Mitochondrial import receptor subunit TOM7-1 (TOM7-1), Arabidopsis thaliana

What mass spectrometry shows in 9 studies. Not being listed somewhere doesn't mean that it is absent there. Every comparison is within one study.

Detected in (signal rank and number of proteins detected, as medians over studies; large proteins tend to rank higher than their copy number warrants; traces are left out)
- root | no. 2700 of 7800 (2 studies, 2300 to 3000)
- whole plant | no. 3000 of 6500 (3 studies, 1300 to 4500)
- leaf | no. 2800 of 4300 (1 study)
- cell suspension culture | no. 3100 of 4800 (1 study)

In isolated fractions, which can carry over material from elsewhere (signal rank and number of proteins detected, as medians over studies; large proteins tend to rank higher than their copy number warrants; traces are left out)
- root, plasma membrane | no. 1200 of 4800 (1 study)

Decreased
- carbon starvation vs control with carbon, in atg8 nine-gene mutant, in Arabidopsis thaliana plants: 2-fold (n=4)

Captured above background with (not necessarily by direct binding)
- TurboID-ROP6 pull-down vs TurboID-YFP alone, both mock-treated, in streptavidin pull-downs from 7-day-old Arabidopsis thaliana seedlings expressing TurboID-Venus-ROP6 vs streptavidin pull-downs from 7-day-old Arabidopsis thaliana seedlings expressing TurboID-YFP: 5-fold (n=3)